Proteins of perfused liver from untreated wild-type mice [1-493 of 2961]

Livers were taken from wild-type mice that received no lipid nanoparticles and had been perfused to flush out most of the blood. Whole-tissue lysates were digested and measured by data-independent label-free mass spectrometry. These animals are the untreated baseline in a study of how lipid nanoparticles distribute to and act on the liver.

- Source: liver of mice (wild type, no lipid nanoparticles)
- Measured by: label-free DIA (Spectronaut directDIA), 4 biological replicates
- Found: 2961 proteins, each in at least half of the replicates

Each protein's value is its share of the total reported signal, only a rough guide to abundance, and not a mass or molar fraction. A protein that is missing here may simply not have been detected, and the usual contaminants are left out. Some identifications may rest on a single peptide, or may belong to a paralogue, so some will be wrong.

Fabp1 [P12710]: 1.2%; Cyb5a [P56395]: 0.88%; Hba [P01942]: 0.75%; Hbb-b2 [P02089]: 0.66%; Adh1 [P00329]: 0.51%; Cps1 [Q8C196]: 0.51%; Ass1 [P16460]: 0.47%; Rida [P52760]: 0.47%; Ca3 [P16015]: 0.4%; Mtatp8 [P03930]: 0.38%; Arg1 [Q61176]: 0.36%; Prdx6 [O08709]: 0.35%; Etfb [Q9DCW4]: 0.35%; Rgn [Q64374]: 0.34%; Bhmt [O35490]: 0.33%; Prdx1 [P35700]: 0.33%; Inmt [P40936]: 0.31%; Rps20 [P60867]: 0.31%; Gsta3 [P30115]: 0.3%; Fbp1 [Q9QXD6]: 0.3%; Hmgcs2 [P54869]: 0.28%; Atp5f1b [P56480]: 0.27%; Hbb-b1 [P02088]: 0.27%; Mdh2 [P08249]: 0.26%; Aldh2 [P47738]: 0.26%; Atp5mf [P56135]: 0.26%; Acaa2 [Q8BWT1]: 0.25%; mt-Nd3 [P03899]: 0.25%.
Gstm1 [P10649]: 0.25%; Actb [P60710]: 0.25%; Sord [Q64442]: 0.24%; Atp5mk [Q78IK2]: 0.24%; Ebp [P70245]: 0.24%; Aldob [Q91Y97]: 0.23%; Eef1a1 [P10126]: 0.23%; Cyp2d11 [P24457]: 0.23%; Cat [P24270]: 0.23%; Ostc [Q78XF5]: 0.23%; Aldh1l1 [Q8R0Y6]: 0.22%; Etfa [Q99LC5]: 0.22%; Fxyd1 [Q9Z239]: 0.22%; Gnmt [Q9QXF8]: 0.21%; Atp5f1a [Q03265]: 0.2%; Actg1 [P63260]: 0.2%; Eno1 [P17182]: 0.2%; Gpx1 [P11352]: 0.19%; Ahcy [P50247]: 0.19%; Aldh8a1 [Q8BH00]: 0.19%; Rpl13 [P47963]: 0.19%; Plxna4 [Q80UG2]: 0.19%; Acaa1b [Q8VCH0]: 0.19%; Alb [P07724]: 0.18%; Tst [P52196]: 0.18%; Tuba4a [P68368]: 0.18%; Glud1 [P26443]: 0.18%; Ppia [P17742]: 0.18%.
Gstm3 [P19639]: 0.18%; Gstz1 [Q9WVL0]: 0.17%; Nat10 [Q8K224]: 0.17%; Otc [P11725]: 0.17%; Tpi1 [P17751]: 0.17%; Rdh7 [O88451]: 0.17%; Rps8 [P62242]: 0.16%; Mat1a [Q91X83]: 0.16%; Atp5f1c [Q91VR2]: 0.16%; Ces1d [Q8VCT4]: 0.16%; Uqcrc1 [Q9CZ13]: 0.16%; Hspe1 [Q64433]: 0.16%; Aldh4a1 [Q8CHT0]: 0.16%; P4hb [P09103]: 0.16%; Cox7c [P17665]: 0.15%; Nme2 [Q01768]: 0.15%; Sult1a1 [P52840]: 0.15%; Ube2d3 [P61079]: 0.15%; Glo1 [Q9CPU0]: 0.15%; Aadac [Q99PG0]: 0.15%; Pgrmc1 [O55022]: 0.15%; Haao [Q78JT3]: 0.15%; Acta2/Actg2 [P62737]: 0.15%; Fkbp11 [Q9D1M7]: 0.14%; Atp5me [Q06185]: 0.14%; Slc10a1 [O08705]: 0.14%; Sardh [Q99LB7]: 0.14%; Mgat2 [Q921V5]: 0.14%.
Rps28 [P62858]: 0.14%; Aldh1a1 [P24549]: 0.14%; Mup2 [P11589]: 0.14%; Mdh1 [P14152]: 0.14%; Got1 [P05201]: 0.14%; Pcbd1 [P61458]: 0.14%; Rpl27a [P14115]: 0.14%; Hspd1 [P63038]: 0.13%; Gapdh [P16858]: 0.13%; Uroc1 [Q8VC12]: 0.13%; Asl [Q91YI0]: 0.13%; Dmgdh [Q9DBT9]: 0.13%; Rpl36 [P47964]: 0.13%; Hpd [P49429]: 0.13%; Dbi [P31786]: 0.13%; Ndufb4 [Q9CQC7]: 0.13%; Echs1 [Q8BH95]: 0.13%; Esd [Q9R0P3]: 0.13%; Glul [P15105]: 0.13%; Adh5 [P28474]: 0.13%; Ddt [O35215]: 0.13%; Abhd14b [Q8VCR7]: 0.13%; Atp5f1e [P56382]: 0.13%; Pbld2 [Q9CXN7]: 0.13%; Bdh1 [Q80XN0]: 0.13%; Plch1 [Q4KWH5]: 0.13%; Aldh9a1 [Q9JLJ2]: 0.13%; Calr [P14211]: 0.13%.
Selenbp2 [Q63836]: 0.13%; Prdx5 [P99029]: 0.12%; Cox6b1 [P56391]: 0.12%; Rps13 [P62301]: 0.12%; Cox4i1 [P19783]: 0.12%; Got2 [P05202]: 0.12%; Cth [Q8VCN5]: 0.12%; Hsd17b10 [O08756]: 0.12%; Akr1c6 [P70694]: 0.12%; Acat1 [Q8QZT1]: 0.12%; Rpl13a [P19253]: 0.12%; Tubb4b [P68372]: 0.12%; Tuba1a [P68369]: 0.12%; Dad1 [P61804]: 0.12%; Cyp2a5 [P20852]: 0.12%; Slc25a5 [P51881]: 0.11%; Rpl18 [P35980]: 0.11%; Pah [P16331]: 0.11%; Gtf3c4 [Q8BMQ2]: 0.11%; Rpl24 [Q8BP67]: 0.11%; Fasn [P19096]: 0.11%; Rpl12 [P35979]: 0.11%; Ftcd [Q91XD4]: 0.11%; Fah [P35505]: 0.11%; Pgam5 [Q8BX10]: 0.11%; Rps27a [P62983]: 0.11%; Hspa8 [P63017]: 0.11%; Aldh6a1 [Q9EQ20]: 0.11%.
Acsm1 [Q91VA0]: 0.11%; Mt-Cyb [P00158]: 0.11%; Pgm1 [Q9D0F9]: 0.11%; Hoga1 [Q9DCU9]: 0.11%; Urah [Q9CRB3]: 0.11%; Agxt [O35423]: 0.11%; Ak3 [Q9WTP7]: 0.11%; Phb1 [P67778]: 0.11%; Aco2 [Q99KI0]: 0.11%; Mtco2 [P00405]: 0.11%; Rpl22 [P67984]: 0.11%; Gsta4 [P24472]: 0.1%; Arf1 [P84078]: 0.1%; Acat2 [Q8CAY6]: 0.1%; Ndufa4 [Q62425]: 0.1%; Pygl [Q9ET01]: 0.1%; Rplp0 [P14869]: 0.1%; Rps16 [P14131]: 0.1%; Prdx3 [P20108]: 0.1%; Rps27l [Q6ZWY3]: 0.1%; Cyp2e1 [Q05421]: 0.1%; Rps3 [P62908]: 0.1%; Pecr [Q99MZ7]: 0.1%; Cyp2d10 [P24456]: 0.1%; Ugt1a1 [Q63886]: 0.1%; Hadhb [Q99JY0]: 0.1%; Decr1 [Q9CQ62]: 0.1%; Phb2 [O35129]: 0.099%.
Hspa5 [P20029]: 0.099%; Rpl35 [Q6ZWV7]: 0.099%; Hint2 [Q9D0S9]: 0.099%; Sod1 [P08228]: 0.099%; Idh2 [P54071]: 0.098%; Ugt1a9 [Q62452]: 0.098%; Tkfc [Q8VC30]: 0.097%; Ppib [P24369]: 0.097%; Oat [P29758]: 0.097%; Pgk1 [P09411]: 0.097%; Pbld1 [Q9DCG6]: 0.097%; Acadm [P45952]: 0.097%; Vdac1 [Q60932]: 0.097%; Tmt1b [Q9DD20]: 0.096%; Sec14l2 [Q99J08]: 0.096%; Tmem205 [Q91XE8]: 0.095%; Ehhadh [Q9DBM2]: 0.095%; Park7 [Q99LX0]: 0.094%; Pklr [P53657]: 0.094%; Hbb-y [P02104]: 0.094%; Zzef1 [Q5SSH7]: 0.093%; Gstm2 [P15626]: 0.093%; Acot13 [Q9CQR4]: 0.093%; Dmac1 [Q9CQ00]: 0.093%; Cnrip1 [Q5M8N0]: 0.092%; Dlst [Q9D2G2]: 0.092%; Lgsn [Q8CIX8]: 0.092%; Ndrg2 [Q9QYG0]: 0.092%.
Gstt1 [Q64471]: 0.092%; Acsl1 [P41216]: 0.091%; Qdpr [Q8BVI4]: 0.091%; Etfdh [Q921G7]: 0.091%; Aldh7a1 [Q9DBF1]: 0.091%; Mthfd1 [Q922D8]: 0.089%; Dhrs4 [Q99LB2]: 0.089%; Fmo3 [P97501]: 0.089%; Cbr1 [P48758]: 0.089%; Cyp2f2 [P33267]: 0.089%; Hsd17b6 [Q9R092]: 0.089%; Hsp90ab1 [P11499]: 0.089%; Rack1 [P68040]: 0.089%; Hibadh [Q99L13]: 0.088%; Rpl35a [O55142]: 0.088%; Akr1a1 [Q9JII6]: 0.088%; Rpl6 [P47911]: 0.088%; Gpt [Q8QZR5]: 0.088%; Gstp1 [P19157]: 0.088%; Ppa1 [Q9D819]: 0.088%; Ceacam1 [P31809]: 0.087%; Idh1 [O88844]: 0.087%; Acox1 [Q9R0H0]: 0.087%; Cyp2d26 [Q8CIM7]: 0.087%; Atp5f1d [Q9D3D9]: 0.087%; Aldh3a2 [P47740]: 0.087%; Rps18 [P62270]: 0.087%; Hadha [Q8BMS1]: 0.086%.
Pdia3 [P27773]: 0.086%; Rpl14 [Q9CR57]: 0.086%; Kdm1a [Q6ZQ88]: 0.086%; Tmem256 [Q5F285]: 0.086%; Hmgcl [P38060]: 0.086%; Acads [Q07417]: 0.085%; Slc25a13 [Q9QXX4]: 0.085%; Isoc2a [P85094]: 0.085%; Sct [Q08535]: 0.085%; Pdia6 [Q922R8]: 0.085%; Shmt2 [Q9CZN7]: 0.084%; Kyat3 [Q71RI9]: 0.084%; Rac1 [P63001]: 0.084%; Fmo5 [P97872]: 0.084%; Pebp1 [P70296]: 0.084%; Mup18/Mup6/Mup11 [A2BIM8]: 0.083%; Grhpr [Q91Z53]: 0.083%; Hsd17b4 [P51660]: 0.083%; Dhdh [Q9DBB8]: 0.083%; Aco1 [P28271]: 0.082%; Galm [Q8K157]: 0.082%; Ube2v2 [Q9D2M8]: 0.082%; Suclg1 [Q9WUM5]: 0.082%; Mif [P34884]: 0.082%; Akr1c13 [Q8VC28]: 0.082%; Ephx2 [P34914]: 0.082%; Gstt3 [Q99L20]: 0.082%; Maob [Q8BW75]: 0.081%.
Slc27a2 [O35488]: 0.081%; Atp5mg [Q9CPQ8]: 0.081%; Tf [Q921I1]: 0.081%; Cyp2b9 [P12790]: 0.081%; Cyp2c37 [P56654]: 0.081%; Acadl [P51174]: 0.081%; Ugp2 [Q91ZJ5]: 0.08%; Cryz [P47199]: 0.079%; Suox [Q8R086]: 0.079%; Suclg2 [Q9Z2I8]: 0.079%; Pc [Q05920]: 0.079%; Nit2 [Q9JHW2]: 0.079%; Cyp2a4 [P15392]: 0.079%; Ces1 [Q8VCC2]: 0.078%; Cyp2c40 [P56657]: 0.078%; Sdha [Q8K2B3]: 0.078%; Rps14 [P62264]: 0.078%; Ldha [P06151]: 0.078%; Acadvl [P50544]: 0.078%; Tmem109 [Q3UBX0]: 0.078%; Ces3b [Q8VCU1]: 0.077%; Slc27a5 [Q4LDG0]: 0.077%; Ces1f [Q91WU0]: 0.077%; Selenoi [Q80TA1]: 0.077%; Hgd [O09173]: 0.077%; Rps7 [P62082]: 0.077%; Hadh [Q61425]: 0.076%; Ndufb2 [Q9CPU2]: 0.076%, seen in 3 of 4.
Mettl26 [Q9DCS2]: 0.076%; Slc2a2 [P14246]: 0.076%; Fau [P62862]: 0.076%; Rps10 [P63325]: 0.076%; Ran [P62827]: 0.075%; Ugt2a3 [Q8BWQ1]: 0.075%; Akr1d1 [Q8VCX1]: 0.075%; Mtch2 [Q791V5]: 0.075%; Hsd17b13 [Q8VCR2]: 0.075%; Shmt1 [P50431]: 0.075%; Rpl10 [Q6ZWV3]: 0.075%; Aspdh [Q9DCQ2]: 0.075%; Uqcrc2 [Q9DB77]: 0.074%; Atp5po [Q9DB20]: 0.074%; Atp5pd [Q9DCX2]: 0.074%; Blvrb [Q923D2]: 0.074%; Pfn1 [P62962]: 0.074%; Cyp27a1 [Q9DBG1]: 0.074%; Rps25 [P62852]: 0.073%; Sec61g [P60060]: 0.073%; Fkbp1a [P26883]: 0.073%; Cox6c [Q9CPQ1]: 0.073%; Reep6 [Q9JM62]: 0.073%; Hacl1 [Q9QXE0]: 0.073%; Ca5a [P23589]: 0.072%; Pck1 [Q9Z2V4]: 0.072%; Tecr [Q9CY27]: 0.072%; Dpys [Q9EQF5]: 0.072%.
Rps3a [P97351]: 0.071%; Rpl31 [P62900]: 0.071%; Plac8 [Q9JI48]: 0.071%; Me1 [P06801]: 0.071%; Acsf2 [Q8VCW8]: 0.071%; Acsl5 [Q8JZR0]: 0.071%; Uox [P25688]: 0.07%; Minar2 [Q8C4X7]: 0.07%; Spr [Q64105]: 0.07%; Ppp3cb/Ppp3cc/Ppp3ca [P48453]: 0.07%; Rps4x [P62702]: 0.07%; Hal [P35492]: 0.07%; Rps9 [Q6ZWN5]: 0.07%; Mien1 [Q9CQ86]: 0.069%; Csad [Q9DBE0]: 0.069%; Ugt2b17 [P17717]: 0.069%; Sult2a1 [P52843]: 0.069%; Rps11 [P62281]: 0.069%; Anxa5 [P48036]: 0.068%; Bphl [Q8R164]: 0.068%; Rdh16 [O54909]: 0.068%; Pdk2 [Q9JK42]: 0.068%; Eci1 [P42125]: 0.068%; Mgst1 [Q91VS7]: 0.068%; Sod2 [P09671]: 0.068%; Vdac2 [Q60930]: 0.068%; Sar1b [Q9CQC9]: 0.068%; Gsta2 [P10648]: 0.068%.
Ftl1 [P29391]: 0.067%; Pdha1 [P35486]: 0.067%; Usp24 [B1AY13]: 0.067%; Dhcr7 [O88455]: 0.067%; Rps15a [P62245]: 0.067%; Ssr3 [Q9DCF9]: 0.067%; Ephx1 [Q9D379]: 0.066%; Iah1 [Q9DB29]: 0.065%; Pon1 [P52430]: 0.065%; Ddah1 [Q9CWS0]: 0.065%; Por [P37040]: 0.065%; Abat [P61922]: 0.065%; Vma21 [Q78T54]: 0.065%; Rps6 [P62754]: 0.065%; Stard10 [Q9JMD3]: 0.064%; Arf5 [P84084]: 0.064%; Ndufb3 [Q9CQZ6]: 0.064%; Ube2v1 [Q9CZY3]: 0.064%; Gpd1 [P13707]: 0.064%; Fmo1 [P50285]: 0.064%; Cyp3a41a [Q9JMA7]: 0.063%; Nat8f1 [Q9JIZ0]: 0.063%; Cyb5r3 [Q9DCN2]: 0.063%; Khk [P97328]: 0.063%; Cyb5b [Q9CQX2]: 0.063%; Pccb [Q99MN9]: 0.063%; Msra [Q9D6Y7]: 0.062%; Ig alpha chain C region (P01878): 0.062%.
Uqcr10 [Q8R1I1]: 0.062%; Hspa9 [P38647]: 0.062%; Ester hydrolase C11orf54 homolog (Q91V76): 0.062%; Adk [P55264]: 0.062%; Eef1g [Q9D8N0]: 0.062%; Tkt [P40142]: 0.062%; Lrrc59 [Q922Q8]: 0.062%; Ywhae [P62259]: 0.061%; Ndufv2 [Q9D6J6]: 0.061%; Hsp90aa1 [P07901]: 0.061%; Gulo [P58710]: 0.061%; Vcp [Q01853]: 0.061%; Romo1 [P60603]: 0.061%; Ivd [Q9JHI5]: 0.061%; Vav2 [Q60992]: 0.061%; Ptges3 [Q9R0Q7]: 0.061%; Anxa6 [P14824]: 0.061%; Eif4a1 [P60843]: 0.061%; Gdi2 [Q61598]: 0.061%; Rps2 [P25444]: 0.061%; Naca [P70670]: 0.06%; Selenbp1 [P17563]: 0.06%; Dhrs1 [Q99L04]: 0.06%; Sec61b [Q9CQS8]: 0.06%; Pipox [Q9D826]: 0.06%; Aldh1b1 [Q9CZS1]: 0.06%; Rpl36a [P83882]: 0.06%; Nqo2 [Q9JI75]: 0.06%.
H2ac4/H2ac6/H2ac7/… [C0HKE1]: 0.06%; Aass [Q99K67]: 0.06%; Ube2n [P61089]: 0.06%; Rpl27 [P61358]: 0.06%; Lap3 [Q9CPY7]: 0.059%; Psma3 [O70435]: 0.059%; Tubb2a [Q7TMM9]: 0.059%; Slc25a20 [Q9Z2Z6]: 0.059%; Ugdh [O70475]: 0.059%; Adgrv1 [Q8VHN7]: 0.059%; Psmb6 [Q60692]: 0.059%; Acss2 [Q9QXG4]: 0.059%; Rpl8 [P62918]: 0.059%; Cyp2b10 [P12791]: 0.059%; Serpina1b [P22599]: 0.059%; Rps19 [Q9CZX8]: 0.059%; Ces2a [Q8QZR3]: 0.058%; Actr1a [P61164]: 0.058%; Ak2 [Q9WTP6]: 0.058%; Dstn [Q9R0P5]: 0.058%; Mtarc1 [Q9CW42]: 0.058%; Amdhd1 [Q9DBA8]: 0.058%; Dcxr [Q91X52]: 0.058%; Cycs [P62897]: 0.058%; Ces2c [Q91WG0]: 0.058%; Gcdh [Q60759]: 0.057%; Hsp90b1 [P08113]: 0.057%; Acp1 [Q9D358]: 0.057%.
Eci2 [Q9WUR2]: 0.057%; Rplp1 [P47955]: 0.057%; Mtrex [Q9CZU3]: 0.057%; Dld [O08749]: 0.057%; Rtn3 [Q9ES97]: 0.057%; Alad [P10518]: 0.056%; Nipsnap1 [O55125]: 0.056%; Rpn1 [Q91YQ5]: 0.056%; Ppp2ca [P63330]: 0.056%; Rps23 [P62267]: 0.056%; Ighg2b [P01867]: 0.056%; Cuta [Q9CQ89]: 0.055%; Pgls [Q9CQ60]: 0.055%; Eef2 [P58252]: 0.055%; Ndufs3 [Q9DCT2]: 0.055%; Coasy [Q9DBL7]: 0.055%; Nherf2 [Q9JHL1]: 0.055%; Cs [Q9CZU6]: 0.055%; Sdhb [Q9CQA3]: 0.055%; Cyp3a11 [Q64459]: 0.055%; Echdc3 [Q9D7J9]: 0.055%; Qprt [Q91X91]: 0.054%; Cox5a [P12787]: 0.054%; Comt [O88587]: 0.054%; Ndufb7 [Q9CR61]: 0.054%; Cyp2c29 [Q64458]: 0.054%; Lgals9 [O08573]: 0.054%; Asgr1 [P34927]: 0.054%.
Cyc1 [Q9D0M3]: 0.054%; Ssr1 [Q9CY50]: 0.054%; Rpsa [P14206]: 0.054%; Ugt1a2 [P70691]: 0.053%; Sephs2 [P97364]: 0.053%; Ctsb [P10605]: 0.053%; Papss2 [O88428]: 0.053%; Tuba1c [P68373]: 0.053%; Slc25a10 [Q9QZD8]: 0.053%; Mpdu1 [Q9R0Q9]: 0.053%; Nadk2 [Q8C5H8]: 0.053%; Psma5 [Q9Z2U1]: 0.052%; Nit1 [Q8VDK1]: 0.052%; Tufm [Q8BFR5]: 0.052%; Rpl26 [P61255]: 0.052%; Decr2 [Q9WV68]: 0.052%; Hsd17b8 [P50171]: 0.052%; Tmem160 [Q9D938]: 0.052%; Sucla2 [Q9Z2I9]: 0.052%; Fh [P97807]: 0.052%; Gcat [O88986]: 0.052%; Pcbp1 [P60335]: 0.052%; Slc25a22 [Q9D6M3]: 0.052%; Hccs [P53702]: 0.052%; Aifm1 [Q9Z0X1]: 0.052%; Mttp [O08601]: 0.051%; Gatd3 [Q9D172]: 0.051%; Ndufa13 [Q9ERS2]: 0.051%.
Ndufb5 [Q9CQH3]: 0.051%; Slc25a15 [Q9WVD5]: 0.051%; Pgrmc2 [Q80UU9]: 0.051%; Cfl1 [P18760]: 0.051%; Ndufv1 [Q91YT0]: 0.051%; Aldh1a7 [O35945]: 0.051%; Ctsd [P18242]: 0.051%; Lamp2 [P17047]: 0.051%; Dlat [Q8BMF4]: 0.051%; Fam162a [Q9D6U8]: 0.051%; Rpl17 [Q9CPR4]: 0.051%; Ndufs1 [Q91VD9]: 0.051%; Acot3 [Q9QYR7]: 0.051%; Acly [Q91V92]: 0.05%; Acaa1a [Q921H8]: 0.05%; Dars1 [Q922B2]: 0.05%; Psma7 [Q9Z2U0]: 0.05%.

Hepatocyte enzymes are prominent near the top, including the urea cycle enzymes Cps1, Ass1 and Arg1, the liver fatty acid-binding protein Fabp1, and the methyl-group enzymes Bhmt and Gnmt. Haemoglobin chains still rank high, so perfusion did not remove all the blood.